## Staphylococcus aureus SAUSA300_0266 Uncharacterized protein

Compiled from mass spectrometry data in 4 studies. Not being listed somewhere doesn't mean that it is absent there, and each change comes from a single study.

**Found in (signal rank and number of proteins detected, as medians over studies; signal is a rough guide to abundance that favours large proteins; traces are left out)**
- cultured cells; rank 830 of 1900 (3 studies, 670 to 1300)

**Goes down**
- 500 µM 2,2-dipyridyl (6 h) vs untreated — Staphylococcus aureus USA300 LAC wild-type cells grown in TSB — 1.9-fold (n=3)
- 6 µM L15 (5 h) vs DMSO — Staphylococcus aureus USA300 Lac (JE2) cells — 4.3-fold (n=4)